NO66 Bifunctional lysine-specific demethylase and histidyl-hydroxylase NO66, Drosophila melanogaster

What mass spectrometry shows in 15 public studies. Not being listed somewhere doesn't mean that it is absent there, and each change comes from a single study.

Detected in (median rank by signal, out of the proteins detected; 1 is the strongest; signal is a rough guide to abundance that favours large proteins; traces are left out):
preblastoderm embryo extract: no. 430 of 2500 (1 study)
testis: no. 1200 of 5700 (1 study)
embryo: no. 680 of 1600 (1 study)
S2R+ cells: no. 1100 of 4200 (1 study)
whole body: no. 1900 of 4900 (2 studies, 660 to 3200)
midgut: no. 1500 of 2400 (1 study)
flight muscle: no. 1500 of 2200 (1 study)
prepupa: no. 3200 of 6900 (1 study)
larva: no. 3200 of 5100 (2 studies, 2900 to 3500)
head: no. 3600 of 5800 (2 studies)

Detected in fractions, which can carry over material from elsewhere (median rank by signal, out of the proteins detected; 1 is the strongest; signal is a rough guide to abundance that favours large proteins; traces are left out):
embryo, nuclear matrix: no. 100 of 1300 (1 study)
embryo, nucleus: no. 230 of 3600 (1 study)
Kc167 cells, nucleus: no. 300 of 3600 (1 study)
L2-4 cells, chromatin: no. 370 of 3400 (1 study)
L2-4 cells, soluble nuclear extract: no. 860 of 3800 (1 study)